**Zymomonas mobilis Anhydro-N-acetylmuramic acid kinase (anmK)**

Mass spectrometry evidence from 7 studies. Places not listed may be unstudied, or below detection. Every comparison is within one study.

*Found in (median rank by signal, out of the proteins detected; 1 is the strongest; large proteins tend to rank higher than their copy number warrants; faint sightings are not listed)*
* cultured cells: rank 800 of 1500 (7 studies, 750 to 890)

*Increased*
* sucrose-adapted growth vs glucose growth — extracellular fraction (culture supernatant) of Zymomonas mobilis ZM4 expressing Caulobacter crescentus glycosyl hydrolase GH3 — 1.5-fold (n=3)
* minimal vs rich medium, anaerobic, stationary phase — Zymomonas mobilis ZM4 cells grown in minimal medium with glucose vs Zymomonas mobilis ZM4 cells grown in rich medium with glucose — 1.6-fold (n=3)

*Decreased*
* 100% hydrolysate vs minimal medium — Zymomonas mobilis ZM4 cultures grown anaerobically — 1.5-fold (n=3)